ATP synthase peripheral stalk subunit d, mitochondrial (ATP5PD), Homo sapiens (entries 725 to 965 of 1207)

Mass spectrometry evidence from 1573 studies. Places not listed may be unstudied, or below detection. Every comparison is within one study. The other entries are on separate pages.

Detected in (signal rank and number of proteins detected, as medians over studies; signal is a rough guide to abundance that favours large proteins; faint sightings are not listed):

* NCI-H1650 cells [rank 920 of 3300 (1 study)]
* trophectoderm-like cells [rank 1500 of 8600 (1 study)]
* N/TERT keratinocytes [rank 1100 of 4700 (1 study)]
* SNU-387 cells [rank 1300 of 6300 (2 studies, 430 to 2100)]
* iPSC-derived neural stem cells (Homo sapiens with Dengue virus) [rank 620 of 1500 (1 study)]
* sural nerve [rank 490 of 920 (1 study)]
* A549-ACE2 cells (Homo sapiens with Severe acute respiratory syndrome-related coronavirus) [rank 1200 of 5700 (1 study)]
* lens [rank 510 of 980 (1 study)]
* fibroblasts (Homo sapiens with Murine respirovirus) [rank 1400 of 7300 (1 study)]
* iPSC-derived neural stem cells (Homo sapiens with Zika virus) [rank 630 of 1500 (1 study)]
* meninges [rank 860 of 2800 (2 studies, 300 to 1400)]
* CD8+ T cells [rank 800 of 2400 (4 studies, 260 to 1200)]
* skull bone marrow [rank 1100 of 4300 (1 study)]
* B cells [rank 890 of 2900 (3 studies, 820 to 1600)]
* blood neutrophils [rank 1000 of 3800 (9 studies, middle half 570 to 1200)]
* A431/CCKBR cells [rank 990 of 3500 (1 study)]
* Flp-In 293 cells [rank 1500 of 7700 (1 study)]
* epithelial cells [rank 890 of 2900 (1 study)]
* LNCaP-abl cells [rank 730 of 1900 (1 study)]
* glomerulus [rank 720 of 1800 (5 studies, 330 to 940)]
* A1847 cells [rank 1100 of 4400 (1 study)]
* sputum [rank 810 of 2200 (2 studies, 520 to 1100)]
* NCI-H1975 cells [rank 1300 of 5500 (2 studies, 970 to 1600)]
* LN-229 cells [rank 760 of 2000 (2 studies, 530 to 1000)]
* HPDE cells [rank 870 of 2500 (1 study)]
* iPSC-derived cortical neurons [rank 1300 of 5500 (2 studies, 510 to 2100)]
* pluripotent stem cell-derived neurons [rank 1100 of 4100 (1 study)]
* embryoid bodies [rank 1500 of 7200 (1 study)]
* circulating osteoprogenitor cells [rank 940 of 2900 (1 study)]
* SK-HEP-1 cells [rank 1100 of 3600 (1 study)]
* intermediate monocytes [rank 1100 of 4100 (1 study)]
* HFFF2 cells [rank 1400 of 6700 (1 study)]
* cardiac fibroblasts [rank 1000 of 3200 (2 studies, 630 to 1400)]
* pancreatic tumor stroma [rank 780 of 1900 (1 study)]
* SW480 and SW620 cells [rank 1100 of 3700 (1 study)]
* UPMM3 cells [rank 1000 of 3200 (1 study)]
* HEK293T cells (Homo sapiens with Human immunodeficiency virus 1) [rank 530 of 880 (1 study)]
* MRC-5 cells [rank 1100 of 3500 (3 studies, 640 to 1600)]
* NUGC cells [rank 850 of 2200 (1 study)]
* SW1710 cells [rank 900 of 2500 (1 study)]
* hTERT-BJ-5ta fibroblasts [rank 860 of 2300 (1 study)]
* pleura [rank 1300 of 5500 (1 study)]
* melanoma tumor [rank 940 of 2700 (1 study)]
* mesenchymal stem cells [rank 1200 of 4800 (4 studies, 560 to 2100)]
* HPAF-II cells [rank 940 of 2700 (3 studies, 240 to 990)]
* testis [rank 1100 of 3900 (2 studies, 400 to 1900)]
* maternal-fetal contact region [rank 640 of 1200 (1 study)]
* lung alveoli [rank 750 of 1700 (1 study)]
* metastatic tumor [rank 840 of 2100 (1 study)]
* myotubes [rank 920 of 2500 (3 studies, 87 to 1500)]
* 1321N1 cells [rank 1900 of 11000 (1 study)]
* UPMD2 cells [rank 1000 of 3200 (1 study)]
* exocrine pancreas parenchyma [rank 920 of 2500 (1 study)]
* MDA-MB-231-LM2 cells [rank 1400 of 5600 (1 study)]
* EGI-1 cells [rank 1400 of 5800 (1 study)]
* HBLAK cells [rank 920 of 2400 (1 study)]
* saliva [rank 660 of 1200 (1 study)]
* chorionic villi [rank 740 of 1500 (1 study)]
* NCI-H838 cells [rank 1100 of 3100 (1 study)]
* pelvis bone marrow [rank 1400 of 5500 (1 study)]
* SCaBER cells [rank 1400 of 5400 (1 study)]
* BPH1 cells [rank 770 of 1600 (1 study)]
* liver microtissues [rank 700 of 1300 (1 study)]
* Capan-2 cells [rank 950 of 2400 (3 studies, 690 to 990)]
* thrombus [rank 820 of 1800 (2 studies, 810 to 830)]
* LOUCY cells [rank 1200 of 3600 (1 study)]
* myoblasts (Homo sapiens with Zika virus) [rank 1100 of 3300 (1 study)]
* HFF cells infected with parasites (Toxoplasma gondii with Homo sapiens) [rank 1300 of 4000 (1 study)]
* olfactory mucosa [rank 1200 of 3300 (1 study)]
* mammary gland [rank 630 of 950 (1 study)]
* myoblasts [rank 1100 of 2700 (2 studies, 960 to 1200)]
* trigeminal ganglion [rank 990 of 2300 (1 study)]
* KBM-7 cells [rank 1800 of 7500 (1 study)]
* NLF cells [rank 1200 of 3600 (1 study)]
* imBMEP-A cells [rank 1200 of 3500 (1 study)]
* seminal vesicle [rank 900 of 1800 (1 study)]
* TIG-3 cells [rank 1800 of 6700 (1 study)]
* A673 cells [rank 1700 of 5900 (2 studies, 1100 to 2200)]
* 92-1 cells [rank 1200 of 2900 (1 study)]
* mural thrombus [rank 900 of 1700 (1 study)]
* ABC-1 cells [rank 1300 of 3300 (1 study)]
* ocular surface [rank 870 of 1600 (1 study)]
* UPMM2 cells [rank 1200 of 3000 (1 study)]
* placenta barrier model [rank 1800 of 7000 (1 study)]
* SUIT-2.028 cells [rank 920 of 1700 (1 study)]
* limbal epithelial stem cells [rank 1400 of 4100 (1 study)]
* bone marrow stromal stem cells [rank 1400 of 3700 (1 study)]
* hematopoietic stem cells [rank 1300 of 3500 (1 study)]
* RERF-LC-KJ cells [rank 1300 of 3300 (1 study)]
* cortical plate [rank 1100 of 2600 (1 study)]
* spleen [rank 1300 of 3200 (1 study)]
* metastatic pancreatic ductal adenocarcinoma tumor [rank 1900 of 7000 (1 study)]
* mature scar [rank 860 of 1400 (1 study)]
* thoracic aorta [rank 1900 of 6800 (1 study)]
* JJN-3 cells [rank 2100 of 8400 (1 study)]
* LN-18 cells [rank 1100 of 2300 (1 study)]
* OECM-1 cells [rank 2000 of 6700 (1 study)]
* MKN cells [rank 1100 of 2200 (1 study)]
* HFF-1 cells (Homo sapiens with Monkeypox virus) [rank 1300 of 3000 (1 study)]
* naive B cells [rank 1000 of 1800 (1 study)]
* Ishikawa cells [rank 1800 of 5400 (2 studies, 1200 to 2400)]
* tear fluid [rank 1400 of 3200 (2 studies)]
* ventricular zone [rank 1300 of 2600 (1 study)]
* HK-2 cells [rank 1700 of 4600 (2 studies, 260 to 3200)]
* NCM460 cells [rank 930 of 1300 (1 study)]
* gastric tumor tissue immune cells [rank 1000 of 1600 (1 study)]
* intervertebral disc (Homo sapiens with Mycobacterium tuberculosis) [rank 960 of 1400 (1 study)]
* UMRC-2 cells [rank 1300 of 2400 (1 study)]
* vertebra bone marrow [rank 1900 of 5400 (1 study)]
* SCC61 cells [rank 1500 of 3300 (1 study)]
* lymph node perfusate [rank 1000 of 1500 (1 study)]
* bronchial epithelial cells (Homo sapiens with Severe acute respiratory syndrome coronavirus 2) [rank 2000 of 5400 (1 study)]
* bronchial epithelial cells (Homo sapiens with Severe acute respiratory syndrome-related coronavirus) [rank 2000 of 5400 (1 study)]
* OMM2.3 cells [rank 1600 of 3300 (1 study)]
* triple-negative breast cancer cells [rank 1300 of 2300 (1 study)]
* VM-Cub-1 cells [rank 1400 of 2400 (1 study)]
* BxPC-3 cells [rank 1600 of 3300 (3 studies, 870 to 1700)]
* 3D bone model [rank 1600 of 3300 (1 study)]
* cytotrophoblast progenitor cells [rank 1600 of 2900 (1 study)]
* pheochromocytoma cells [rank 1700 of 3600 (1 study)]
* OE33 cells [rank 2000 of 4600 (2 studies)]
* pancreatic stroma [rank 2100 of 5300 (1 study)]
* RD cells (Homo sapiens with Enterovirus A71) [rank 1700 of 2600 (1 study)]
* PC-3 and PC-3M cells [rank 1700 of 2600 (1 study)]
* uterine fluid [rank 1600 of 2400 (1 study)]
* lymphoma cell lines [rank 3200 of 9100 (1 study)]
* OCI cells [rank 1800 of 2900 (1 study)]
* H1792 cells [rank 1900 of 2900 (1 study)]
* osteosarcoma cells [rank 3100 of 7100 (1 study)]
* LM2 cells [rank 3200 of 7400 (1 study)]
* midbrain organoids [rank 2500 of 4400 (2 studies, 1200 to 3800)]
* HLE-B3 cells [rank 2700 of 4600 (1 study)]
* giant cell tumor of bone cells [rank 3300 of 7000 (1 study)]
* osteoblasts [rank 3300 of 7100 (1 study)]
* pancreatic stellate cells [rank 2700 of 4200 (1 study)]
* Flp-In T-REx 293 cells [rank 5600 of 8300 (1 study)]

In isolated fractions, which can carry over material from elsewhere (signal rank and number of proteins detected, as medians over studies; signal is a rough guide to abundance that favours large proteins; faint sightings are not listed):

* T47D cells, mitochondria [rank 4 of 2100 (1 study)]
* MCF-12F cells, mitochondria [rank 8 of 2100 (1 study)]
* MDA-MB-231 cells, mitochondria [rank 10 of 2100 (1 study)]
* U2OS cells, mitochondrial membranes [rank 21 of 3600 (1 study)]
* induced pluripotent stem cells, mitochondria-enriched membranes [rank 21 of 3300 (1 study)]
* U2OS cells, mitochondria-enriched membranes [rank 23 of 3900 (1 study)]
* HAP1 cells, mitochondria [rank 23 of 2700 (1 study)]
* K562 cells, mitochondria insoluble fraction [rank 29 of 2700 (1 study)]
* HEK293T cells, mitochondria [rank 33 of 2800 (3 studies, 27 to 53)]
* HCT116 cells, mitochondria [rank 30 of 1900 (2 studies, 11 to 48)]
* umbilical vein endothelial cells, mitochondria [rank 37 of 2900 (1 study)]
* retina, RIPA buffer extract [rank 63 of 4600 (1 study)]
* fibroblasts, mitochondria-enriched membranes [rank 57 of 3100 (1 study)]
* SK-N-BE(2)-C cells, plasma membrane [rank 98 of 4900 (1 study)]
* IMR-5 cells, plasma membrane [rank 94 of 4500 (1 study)]
* HEK293 cells, mitochondria [rank 80 of 2900 (7 studies, 23 to 190)]
* PC-3 cells, membranes [rank 100 of 4600 (1 study)]
* kidney tubulointerstitium, cellular fraction [rank 70 of 2000 (1 study)]
* P493-6 cells, membranes [rank 85 of 2700 (1 study)]
* K562 cells, mitochondria [rank 95 of 3100 (1 study)]
* brain white matter, myelin [rank 120 of 4600 (1 study)]
* trophectoderm stem cells, nanovesicles [rank 79 of 2100 (1 study)]
* hippocampus, RIPA buffer extract [rank 120 of 4200 (1 study)]
* skeletal muscle, mitochondria-enriched fraction [rank 62 of 1100 (1 study)]
* pancreatic cancer cell lines, nucleus [rank 100 of 2800 (1 study)]
* glomerulus, cellular fraction [rank 100 of 2300 (1 study)]
* retina, lysis buffer extract [rank 160 of 4400 (1 study)]
* lung adenocarcinoma cell lines, membranes [rank 120 of 2200 (1 study)]
* SK-N-AS cells, plasma membrane [rank 170 of 4400 (1 study)]
* NCCIT cells, membranes [rank 150 of 3400 (1 study)]
* K562 cells, mitochondria soluble fraction [rank 120 of 2200 (1 study)]
* substantia nigra, neuromelanin granules [rank 110 of 1800 (1 study)]
* cerebral cortex, synaptoneurosomes [rank 200 of 5400 (1 study)]
* SH-SY5Y cells, mitochondria [rank 160 of 3000 (1 study)]
* substantia nigra, synaptosomes [rank 110 of 1100 (1 study)]
* HCT116 cells, membranes [rank 190 of 3100 (2 studies, 180 to 190)]
* MDS-L cells, nucleus [rank 170 of 2400 (1 study)]
* liver, microsomes [rank 210 of 3800 (1 study)]
* glioblastoma cells, mitochondria-associated membranes [rank 310 of 7500 (1 study)]
* liver, low-speed pellet [rank 220 of 3600 (1 study)]
* engineered vascular tissue, soluble extract [rank 340 of 8100 (1 study)]
* K562 cells, lysosomes [rank 230 of 3700 (1 study)]
* spinal cord, synaptoneurosomes [rank 290 of 5500 (1 study)]
* U2OS cells, mitochondria [rank 190 of 2100 (1 study)]
* SH-SY5Y cells, extracellular neuromelanin-like granules [rank 180 of 1900 (1 study)]
* SH-SY5Y cells, plasma membrane [rank 290 of 4600 (1 study)]
* MCF7 cells, membrane and organelle fraction [rank 180 of 1800 (1 study)]
* rhabdomyosarcoma cells, membranes [rank 300 of 4500 (1 study)]
* myeloma plasma cells, cell surface [rank 200 of 2000 (1 study)]
* retinal pigment epithelium, mitochondria-enriched fraction [rank 300 of 4100 (1 study)]
* iPSC-derived motor neurons, synaptosomes [rank 270 of 3300 (1 study)]
* HEK293F cells, microsomes [rank 280 of 3500 (1 study)]
* fetal cortex cerebroids, soluble ECM fraction [rank 250 of 2800 (1 study)]
* cerebral cortex, microvessels [rank 380 of 6100 (1 study)]
* MDA-MB-231 cells, membranes [rank 330 of 4300 (1 study)]
* Caco-2 cells, membranes [rank 260 of 2600 (1 study)]
* brain, extracellular matrix [rank 190 of 1200 (1 study)]
* HEK293T cells, gel filtration complex fractions [rank 220 of 1500 (1 study)]
* apoptotic bodies, extracellular vesicles [rank 260 of 2200 (1 study)]
* brain, sarkosyl-insoluble fraction [rank 280 of 2500 (1 study)]
* middle frontal gyrus, membranes [rank 230 of 1700 (1 study)]
* HEK293 cells, exported nanoparticle-condensate complexes [rank 280 of 2500 (1 study)]
* iPSC-derived cardiac fibroblast matrix, decellularized extracellular matrix [rank 430 of 5700 (1 study)]
* HEK293 cells, soluble fraction [rank 380 of 4300 (1 study)]
* MOLM-13 cells, mitochondria [rank 270 of 2100 (1 study)]
* SK-BR-3 cells, membranes [rank 300 of 2500 (1 study)]
* foreskin fibroblasts, cytoplasm [rank 460 of 5900 (1 study)]
* 16HBE14o- cells, microvesicles [rank 380 of 3800 (1 study)]
* caudate nucleus, extracellular vesicles [rank 180 of 840 (1 study)]
* neuroblastoma xenograft, plasma membrane [rank 410 of 4300 (1 study)]
* substantia nigra pars compacta, neuromelanin granules [rank 220 of 1200 (1 study)]
* IMR-90 cells, soluble fraction [rank 540 of 7100 (1 study)]
* pancreatic cancer cell lines, cell surface [rank 390 of 3600 (1 study)]
* fibroblasts, organelles [rank 530 of 6700 (1 study)]
* prefrontal cortex, extracellular vesicles [rank 190 of 820 (1 study)]
* HAP1 cells, nucleus [rank 340 of 2400 (1 study)]
* brain microvessels, microvessels [rank 280 of 1600 (1 study)]
* HCT116 cells, nucleus [rank 420 of 3500 (3 studies, 370 to 1000)]
* Kelly cells, plasma membrane [rank 420 of 3400 (1 study)]
* fibroblasts, organelles (Homo sapiens with Murine respirovirus) [rank 600 of 6700 (1 study)]
* aortic valve, core matrisome extract [rank 200 of 740 (1 study)]
* skin, amyloid fibril extract [rank 320 of 1900 (1 study)]
* NLF cells, plasma membrane [rank 510 of 4300 (1 study)]
* DOK cells, migrasomes [rank 370 of 2300 (1 study)]
* SHEP21N cells, membranes [rank 450 of 3200 (1 study)]
* iPSC-derived cortical neurons, insoluble fraction [rank 470 of 3200 (1 study)]
* hippocampus, extracellular vesicles [rank 250 of 870 (1 study)]
* BLaER1 cells, chromatin [rank 580 of 4800 (1 study)]
* liver, RIPA-soluble fraction [rank 410 of 2200 (1 study)]
* MCF-7 cells, extracellular vesicles [rank 400 of 2100 (1 study)]
* MRC-5 cells, membranes [rank 460 of 2800 (1 study)]
* LAPC-4 cells, extracellular vesicles [rank 650 of 5600 (1 study)]
* fibroblasts, nucleus [rank 720 of 6600 (1 study)]
* stomach, ultrafiltrate below 10 kDa [rank 370 of 1700 (1 study)]
* angular gyrus, Sarkosyl-soluble fraction [rank 570 of 4000 (1 study)]
* bone marrow, extracellular vesicles [rank 280 of 950 (1 study)]
* AMO-1 cells, cell surface [rank 500 of 3000 (2 studies, 380 to 630)]
* fibroblasts, mitochondria [rank 450 of 2300 (1 study)]
* dermal fibroblasts, extracellular matrix [rank 360 of 1400 (1 study)]
* U2OS cells, microtubule-enriched residue [rank 520 of 2800 (1 study)]
* KBM-7 cells, chromatin [rank 560 of 3200 (1 study)]
* fibroblasts, nucleus (Homo sapiens with Murine respirovirus) [rank 800 of 6600 (1 study)]
* MIA PaCa-2 cells, membranes [rank 490 of 2300 (1 study)]
* virions (Human betaherpesvirus 5 with Homo sapiens) [rank 560 of 2800 (1 study)]
* RPMI 8226 cells, cell surface [rank 570 of 2900 (2 studies, 510 to 630)]